## GTPase Obg (obg), Pseudomonas aeruginosa

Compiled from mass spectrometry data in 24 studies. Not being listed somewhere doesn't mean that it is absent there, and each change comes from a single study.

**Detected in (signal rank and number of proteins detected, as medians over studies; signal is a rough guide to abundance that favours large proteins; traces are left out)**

- cultured cells (Pseudomonas aeruginosa with Pseudomonas phage phiKZ) [#300 of 3000 (2 studies, 250 to 340)]
- cultured cells (Pseudomonas aeruginosa with Pseudomonas phage WCHPA-P1) [#620 of 3400 (1 study)]
- cultured cells [#560 of 2600 (18 studies, middle half 490 to 730)]
- intracellular in epithelial cells (Pseudomonas aeruginosa with Homo sapiens) [#1100 of 4200 (1 study)]

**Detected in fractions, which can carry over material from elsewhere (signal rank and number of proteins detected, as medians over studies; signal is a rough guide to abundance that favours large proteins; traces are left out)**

- cultured cells, soluble fraction [#310 of 2200 (1 study)]
- cultured cells, membranes [#1000 of 3600 (1 study)]

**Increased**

- Pseudomonas aeruginosa UCBPP-PA14 cells in MOPS minimal medium; nutrient-replete growth vs 48 h nitrogen starvation: 2-fold (n=4)

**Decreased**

- Pseudomonas aeruginosa PA14 liquid cultures; 6 h vs 1 h of growth: 1.7-fold (n=4)
- Pseudomonas aeruginosa PA14 liquid cultures; 10 h vs 1 h of growth: 1.7-fold (n=4)

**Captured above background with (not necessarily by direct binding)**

- probe-labelled, biotin-enriched proteins from Pseudomonas aeruginosa PAO1 cells; heme probe IW02 vs DMSO: 2.1-fold (n=4)